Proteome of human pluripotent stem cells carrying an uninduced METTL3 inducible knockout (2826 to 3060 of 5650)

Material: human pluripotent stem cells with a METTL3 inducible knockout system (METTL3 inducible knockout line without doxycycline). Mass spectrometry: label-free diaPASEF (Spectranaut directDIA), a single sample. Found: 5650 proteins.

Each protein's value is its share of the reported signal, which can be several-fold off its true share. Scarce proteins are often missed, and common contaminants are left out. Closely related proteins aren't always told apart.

2826. Ubiquilin-4 (UBQLN4) — 51 ppm
2827. Male-enhanced antigen 1 (MEA1) — 51 ppm
2828. Deoxyribonuclease TATDN1 (TATDN1) — 51 ppm
2829. Adaptin ear-binding coat-associated protein 2 (NECAP2) — 51 ppm
2830. Serine/threonine-protein kinase Chk2 (CHEK2) — 50 ppm
2831. Large ribosomal subunit protein mL49 (MRPL49) — 50 ppm
2832. Protein arginine N-methyltransferase 3 (PRMT3) — 50 ppm
2833. Carboxypeptidase D (CPD) — 50 ppm
2834. Cullin-associated NEDD8-dissociated protein 2 (CAND2) — 50 ppm
2835. Segment polarity protein dishevelled homolog DVL-2 (DVL2) — 50 ppm
2836. Uncharacterized protein C1orf122 (C1orf122) — 50 ppm
2837. Epithelial splicing regulatory protein 2 (ESRP2) — 50 ppm
2838. Protein phosphatase inhibitor 2 (PPP1R2) — 50 ppm
2839. Zinc finger MYM-type protein 4 (ZMYM4) — 50 ppm
2840. Adenosine 3'-phospho 5'-phosphosulfate transporter 1 (SLC35B2) — 50 ppm
2841. Kinesin-1 heavy chain (KIF5B) — 50 ppm
2842. Aurora kinase C (AURKC) — 50 ppm
2843. NTF2-related export protein 2 (NXT2) — 50 ppm
2844. 3-keto-steroid reductase/17-beta-hydroxysteroid dehydrogenase 7 (HSD17B7) — 50 ppm
2845. F-box-like/WD repeat-containing protein TBL1X (TBL1X) — 50 ppm
2846. Rab3 GTPase-activating protein non-catalytic subunit (RAB3GAP2) — 50 ppm
2847. Serine/threonine-protein kinase Chk1 (CHEK1) — 50 ppm
2848. TIP41-like protein (TIPRL) — 50 ppm
2849. SH2/SH3 adapter protein NCK1 (NCK1) — 50 ppm
2850. HCLS1-binding protein 3 (HS1BP3) — 50 ppm
2851. Glycogen synthase kinase-3 alpha (GSK3A) — 50 ppm
2852. 2-hydroxyacyl-CoA lyase 2 (ILVBL) — 50 ppm
2853. ATP-dependent RNA helicase DDX51 (DDX51) — 50 ppm
2854. MAP/microtubule affinity-regulating kinase 3 (MARK3) — 50 ppm
2855. Wings apart-like protein homolog (WAPL) — 50 ppm
2856. Rho-associated protein kinase 2 (ROCK2) — 50 ppm
2857. RNA 3'-terminal phosphate cyclase (RTCA) — 50 ppm
2858. Tripeptidyl-peptidase 1 (TPP1) — 50 ppm
2859. Cyclin-dependent kinases regulatory subunit 1 (CKS1B) — 50 ppm
2860. Gamma-aminobutyric acid receptor-associated protein-like 2 (GABARAPL2) — 50 ppm
2861. Huntingtin-interacting protein 1 (HIP1) — 50 ppm
2862. Kunitz-type protease inhibitor 2 (SPINT2) — 50 ppm
2863. Legumain (LGMN) — 50 ppm
2864. Peptidyl-prolyl cis-trans isomerase E (PPIE) — 50 ppm
2865. Nuclear valosin-containing protein-like (NVL) — 49 ppm
2866. Neudesin (NENF) — 49 ppm
2867. TBC1 domain family member 13 (TBC1D13) — 49 ppm
2868. Protein FRG1 (FRG1) — 49 ppm
2869. Dolichyl pyrophosphate Glc1Man9GlcNAc2 alpha-1,3-glucosyltransferase (ALG8) — 49 ppm
2870. NADH dehydrogenase [ubiquinone] 1 alpha subcomplex subunit 3 (NDUFA3) — 49 ppm
2871. Neprilysin (MME) — 49 ppm
2872. Protein unc-45 homolog A (UNC45A) — 49 ppm
2873. Vacuolar protein-sorting-associated protein 25 (VPS25) — 49 ppm
2874. Diphosphoinositol polyphosphate phosphohydrolase 1 (NUDT3) — 49 ppm
2875. Myeloid leukemia factor 2 (MLF2) — 49 ppm
2876. Gamma-adducin (ADD3) — 49 ppm
2877. Lipoamide acyltransferase component of branched-chain alpha-keto acid dehydrogenase complex, mitochondrial (DBT) — 49 ppm
2878. Nucleoporin NDC1 (NDC1) — 49 ppm
2879. Transcription initiation factor IIB (GTF2B) — 49 ppm
2880. Mitochondrial pyruvate carrier 2 (MPC2) — 49 ppm
2881. Protein transport protein Sec24A (SEC24A) — 49 ppm
2882. Mitotic checkpoint serine/threonine-protein kinase BUB1 (BUB1) — 49 ppm
2883. Kinesin-like protein KIF15 (KIF15) — 49 ppm
2884. Phosphatidylinositol 4-phosphate 3-kinase C2 domain-containing subunit alpha (PIK3C2A) — 49 ppm
2885. DNA polymerase alpha catalytic subunit (POLA1) — 49 ppm
2886. Actin-binding protein WASF2 (WASF2) — 49 ppm
2887. Protein Cripto (CRIPTO/CRIPTO3) — 49 ppm
2888. NADH-ubiquinone oxidoreductase chain 1 (MT-ND1) — 49 ppm
2889. ELKS/Rab6-interacting/CAST family member 1 (ERC1) — 49 ppm
2890. Ras-related protein Rap-2a (RAP2A) — 49 ppm
2891. Copper chaperone for superoxide dismutase (CCS) — 49 ppm
2892. Nuclear ubiquitous casein and cyclin-dependent kinase substrate 1 (NUCKS1) — 49 ppm
2893. Serine/threonine-protein kinase 4 (STK4) — 49 ppm
2894. Clusterin (CLU) — 49 ppm
2895. LanC-like protein 2 (LANCL2) — 49 ppm
2896. Exocyst complex component 5 (EXOC5) — 49 ppm
2897. E3 ubiquitin-protein ligase RNF114 (RNF114) — 49 ppm
2898. 7SK snRNA methylphosphate capping enzyme (MEPCE) — 49 ppm
2899. Small ribosomal subunit protein uS12m (MRPS12) — 48 ppm
2900. Eukaryotic translation initiation factor 4E-binding protein 2 (EIF4EBP2) — 48 ppm
2901. Haloacid dehalogenase-like hydrolase domain-containing protein 3 (HDHD3) — 48 ppm
2902. Ubiquitin-fold modifier-conjugating enzyme 1 (UFC1) — 48 ppm
2903. Kinesin-like protein KIF1B (KIF1B) — 48 ppm
2904. Midkine (MDK) — 48 ppm
2905. Death-inducer obliterator 1 (DIDO1) — 48 ppm
2906. Lipid droplet-regulating VLDL assembly factor AUP1 (AUP1) — 48 ppm
2907. Rho guanine nucleotide exchange factor 6 (ARHGEF6) — 48 ppm
2908. Sorting nexin-9 (SNX9) — 48 ppm
2909. Beta-2-syntrophin (SNTB2) — 48 ppm
2910. Cullin-5 (CUL5) — 48 ppm
2911. COMM domain-containing protein 6 (COMMD6) — 48 ppm
2912. Lariat debranching enzyme (DBR1) — 48 ppm
2913. F-box only protein 30 (FBXO30) — 48 ppm
2914. EKC/KEOPS complex subunit TPRKB (TPRKB) — 48 ppm
2915. COP9 signalosome complex subunit 7b (COPS7B) — 48 ppm
2916. Serine/threonine-protein phosphatase 6 catalytic subunit (PPP6C) — 48 ppm
2917. Desmoplakin (DSP) — 48 ppm
2918. Origin recognition complex subunit 4 (ORC4) — 48 ppm
2919. U3 small nucleolar RNA-associated protein NOL7 (NOL7) — 48 ppm
2920. Choline transporter-like protein 1 (SLC44A1) — 48 ppm
2921. RING1 and YY1-binding protein (RYBP) — 48 ppm
2922. NADH dehydrogenase [ubiquinone] 1 beta subcomplex subunit 7 (NDUFB7) — 48 ppm
2923. NADH dehydrogenase [ubiquinone] 1 alpha subcomplex assembly factor 3 (NDUFAF3) — 48 ppm
2924. Adrenodoxin, mitochondrial (FDX1) — 47 ppm
2925. Selenoprotein F (SELENOF) — 47 ppm
2926. Exocyst complex component 3 (EXOC3) — 47 ppm
2927. Probable ATP-dependent RNA helicase DDX28 (DDX28) — 47 ppm
2928. von Willebrand factor A domain-containing protein 8 (VWA8) — 47 ppm
2929. SUN domain-containing protein 1 (SUN1) — 47 ppm
2930. NFATC2-interacting protein (NFATC2IP) — 47 ppm
2931. Methyl-CpG-binding protein 2 (MECP2) — 47 ppm
2932. Stromal membrane-associated protein 1 (SMAP1) — 47 ppm
2933. Chromosome-associated kinesin KIF4B (KIF4B) — 47 ppm
2934. Disks large homolog 1 (DLG1) — 47 ppm
2935. RNA-binding motif, single-stranded-interacting protein 1 (RBMS1) — 47 ppm
2936. CAAX prenyl protease 2 (RCE1) — 47 ppm
2937. Golgi SNAP receptor complex member 1 (GOSR1) — 47 ppm
2938. STE20/SPS1-related proline-alanine-rich protein kinase (STK39) — 47 ppm
2939. GPN-loop GTPase 1 (GPN1) — 47 ppm
2940. Lysine-specific demethylase 3A (KDM3A) — 47 ppm
2941. Protein TASOR (TASOR) — 47 ppm
2942. WD repeat-containing protein 70 (WDR70) — 47 ppm
2943. Lipoma-preferred partner (LPP) — 47 ppm
2944. Remodeling and spacing factor 1 (RSF1) — 47 ppm
2945. Saccharopine dehydrogenase-like oxidoreductase (SCCPDH) — 47 ppm
2946. Zinc finger protein-like 1 (ZFPL1) — 47 ppm
2947. 2-oxoglutarate dehydrogenase-like, mitochondrial (OGDHL) — 47 ppm
2948. Mitotic checkpoint serine/threonine-protein kinase BUB1 beta (BUB1B) — 47 ppm
2949. 5'-AMP-activated protein kinase subunit gamma-1 (PRKAG1) — 47 ppm
2950. N-alpha-acetyltransferase 35, NatC auxiliary subunit (NAA35) — 47 ppm
2951. Condensin complex subunit 2 (NCAPH) — 47 ppm
2952. N-acylneuraminate cytidylyltransferase (CMAS) — 47 ppm
2953. Axin interactor, dorsalization-associated protein (AIDA) — 47 ppm
2954. Striatin-4 (STRN4) — 47 ppm
2955. M-phase phosphoprotein 8 (MPHOSPH8) — 47 ppm
2956. Hypoxia-inducible factor 1-alpha inhibitor (HIF1AN) — 47 ppm
2957. Protein VAC14 homolog (VAC14) — 47 ppm
2958. Putative phospholipase B-like 2 (PLBD2) — 47 ppm
2959. Pre-mRNA-splicing factor 38B (PRPF38B) — 46 ppm
2960. Annexin A11 (ANXA11) — 46 ppm
2961. Cytoplasmic 60S subunit biogenesis factor ZNF622 (ZNF622) — 46 ppm
2962. 12S rRNA N(4)-cytidine methyltransferase METTL15 (METTL15) — 46 ppm
2963. Inactive C-alpha-formylglycine-generating enzyme 2 (SUMF2) — 46 ppm
2964. Integrator complex subunit 9 (INTS9) — 46 ppm
2965. GTPase KRas (KRAS) — 46 ppm
2966. Ribonuclease P protein subunit p38 (RPP38) — 46 ppm
2967. Protein AATF (AATF) — 46 ppm
2968. Osteoclast-stimulating factor 1 (OSTF1) — 46 ppm
2969. CCR4-NOT transcription complex subunit 7 (CNOT7) — 46 ppm
2970. Ribosomal oxygenase 2 (RIOX2) — 46 ppm
2971. Multiple inositol polyphosphate phosphatase 1 (MINPP1) — 46 ppm
2972. Serine beta-lactamase-like protein LACTB, mitochondrial (LACTB) — 46 ppm
2973. Transducin-like enhancer protein 3 (TLE3) — 46 ppm
2974. Lysophospholipid acyltransferase 5 (LPCAT3) — 46 ppm
2975. Dual specificity protein phosphatase 23 (DUSP23) — 46 ppm
2976. Ceramide transfer protein (CERT1) — 46 ppm
2977. RNA binding motif protein, X-linked-like-1 (RBMXL1) — 46 ppm
2978. TGF-beta-activated kinase 1 and MAP3K7-binding protein 1 (TAB1) — 46 ppm
2979. Splicing regulator SDE2 (SDE2) — 46 ppm
2980. Protein strawberry notch homolog 1 (SBNO1) — 46 ppm
2981. E3 ubiquitin-protein ligase TRIM33 (TRIM33) — 46 ppm
2982. Coiled-coil-helix-coiled-coil-helix domain-containing protein 2 (CHCHD2) — 46 ppm
2983. Kunitz-type protease inhibitor 1 (SPINT1) — 46 ppm
2984. Transcriptional regulator protein Pur-beta (PURB) — 46 ppm
2985. Histone deacetylase complex subunit SAP130 (SAP130) — 46 ppm
2986. Ribonuclease P protein subunit p30 (RPP30) — 46 ppm
2987. Probable proline--tRNA ligase, mitochondrial (PARS2) — 46 ppm
2988. AMP deaminase 2 (AMPD2) — 46 ppm
2989. DENN domain-containing protein 10 (DENND10) — 46 ppm
2990. Ribosomal RNA processing protein 36 homolog (RRP36) — 46 ppm
2991. Heat shock factor-binding protein 1 (HSBP1) — 46 ppm
2992. Mitochondrial inner membrane protein OXA1L (OXA1L) — 46 ppm
2993. 2-hydroxyacyl-CoA lyase 1 (HACL1) — 46 ppm
2994. Core histone macro-H2A.2 (MACROH2A2) — 46 ppm
2995. Endogenous retrovirus group K member 24 Gag polyprotein (ERVK-24) — 46 ppm
2996. PIH1 domain-containing protein 1 (PIH1D1) — 46 ppm
2997. Mitochondrial dicarboxylate carrier (SLC25A10) — 46 ppm
2998. SCY1-like protein 2 (SCYL2) — 46 ppm
2999. REST corepressor 3 (RCOR3) — 46 ppm
3000. Vacuolar fusion protein CCZ1 homolog B (CCZ1B/CCZ1) — 46 ppm
3001. Trafficking protein particle complex subunit 1 (TRAPPC1) — 46 ppm
3002. Superkiller complex protein 2 (SKIC2) — 46 ppm
3003. Large ribosomal subunit protein uL16m (MRPL16) — 46 ppm
3004. E3 ubiquitin-protein ligase BRE1A (RNF20) — 45 ppm
3005. Mitochondrial antiviral-signaling protein (MAVS) — 45 ppm
3006. Zinc finger CCCH domain-containing protein 13 (ZC3H13) — 45 ppm
3007. Mediator of RNA polymerase II transcription subunit 18 (MED18) — 45 ppm
3008. Putative RNA-binding protein 15B (RBM15B) — 45 ppm
3009. Proteasome inhibitor PI31 subunit (PSMF1) — 45 ppm
3010. Tuftelin-interacting protein 11 (TFIP11) — 45 ppm
3011. Procathepsin L (CTSL) — 45 ppm
3012. E3 ubiquitin-protein ligase UBR5 (UBR5) — 45 ppm
3013. Ankyrin repeat and LEM domain-containing protein 2 (ANKLE2) — 45 ppm
3014. ADP-ribosylation factor-binding protein GGA2 (GGA2) — 45 ppm
3015. Threonylcarbamoyladenosine tRNA methylthiotransferase (CDKAL1) — 45 ppm
3016. Conserved oligomeric Golgi complex subunit 7 (COG7) — 45 ppm
3017. Protein FAM83D (FAM83D) — 45 ppm
3018. DNA-directed RNA polymerase III subunit RPC1 (POLR3A) — 45 ppm
3019. Lysosomal alpha-mannosidase (MAN2B1) — 45 ppm
3020. Cyclic GMP-AMP synthase (CGAS) — 45 ppm
3021. Replication factor C subunit 1 (RFC1) — 45 ppm
3022. Kinesin-like protein KIF22 (KIF22) — 45 ppm
3023. Methylthioribulose-1-phosphate dehydratase (APIP) — 45 ppm
3024. 60S ribosomal export protein NMD3 (NMD3) — 45 ppm
3025. Ubiquitin-conjugating enzyme E2 R2 (UBE2R2) — 45 ppm
3026. Integrin-linked kinase-associated serine/threonine phosphatase 2C (ILKAP) — 45 ppm
3027. FAS-associated factor 1 (FAF1) — 45 ppm
3028. Nectin-2 (NECTIN2) — 45 ppm
3029. SRSF protein kinase 2 (SRPK2) — 45 ppm
3030. Nuclear transcription factor Y subunit alpha (NFYA) — 45 ppm
3031. Zinc finger protein 525 (ZNF525) — 45 ppm
3032. Cytosolic 5'-nucleotidase 3A (NT5C3A) — 45 ppm
3033. Protein Hikeshi (HIKESHI) — 45 ppm
3034. Pre-mRNA-splicing factor ISY1 homolog (ISY1) — 45 ppm
3035. Gem-associated protein 6 (GEMIN6) — 45 ppm
3036. Anaphase-promoting complex subunit 1 (ANAPC1) — 45 ppm
3037. Alpha-globin transcription factor CP2 (TFCP2) — 45 ppm
3038. Mitochondrial import inner membrane translocase subunit Tim21 (TIMM21) — 45 ppm
3039. NADH-ubiquinone oxidoreductase chain 2 (MT-ND2) — 45 ppm
3040. Mitotic spindle assembly checkpoint protein MAD1 (MAD1L1) — 45 ppm
3041. Glutamyl-tRNA(Gln) amidotransferase subunit C, mitochondrial (GATC) — 45 ppm
3042. Pre-rRNA-processing protein TSR2 homolog (TSR2) — 45 ppm
3043. Zinc finger CCCH-type antiviral protein 1 (ZC3HAV1) — 45 ppm
3044. U3 small nucleolar RNA-associated protein 25 homolog (UTP25) — 45 ppm
3045. Negative elongation factor C/D (NELFCD) — 44 ppm
3046. Histone-lysine N-methyltransferase EHMT2 (EHMT2) — 44 ppm
3047. Keratinocyte-associated transmembrane protein 2 (KCT2) — 44 ppm
3048. Histone-lysine N-methyltransferase SETDB1 (SETDB1) — 44 ppm
3049. Translation initiation factor eIF2B subunit epsilon (EIF2B5) — 44 ppm
3050. Inner centromere protein (INCENP) — 44 ppm
3051. Coiled-coil domain-containing protein 43 (CCDC43) — 44 ppm
3052. Negative elongation factor B (NELFB) — 44 ppm
3053. 3'-5' exoribonuclease 1 (ERI1) — 44 ppm
3054. D-aminoacyl-tRNA deacylase 1 (DTD1) — 44 ppm
3055. rRNA N(6)-adenosine-methyltransferase METTL5 (METTL5) — 44 ppm
3056. Proline/serine-rich coiled-coil protein 1 (PSRC1) — 44 ppm
3057. G2/mitotic-specific cyclin-B1 (CCNB1) — 44 ppm
3058. N-alpha-acetyltransferase 30 (NAA30) — 44 ppm
3059. Peptidyl-prolyl cis-trans isomerase-like 3 (PPIL3) — 44 ppm
3060. Telomeric repeat-binding factor 2 (TERF2) — 44 ppm